LMCD1 (LIM and cysteine rich domains 1) in Felis catus

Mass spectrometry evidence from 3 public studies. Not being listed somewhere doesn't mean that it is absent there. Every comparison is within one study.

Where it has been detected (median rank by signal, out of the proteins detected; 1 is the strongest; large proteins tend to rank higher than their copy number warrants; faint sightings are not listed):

• skeletal muscle [rank 420 of 2100 (1 study)]
• heart [rank 360 of 530 (1 study)]
• renal medulla [rank 810 of 2400 (1 study)]
• renal cortex [rank 940 of 2600 (1 study)]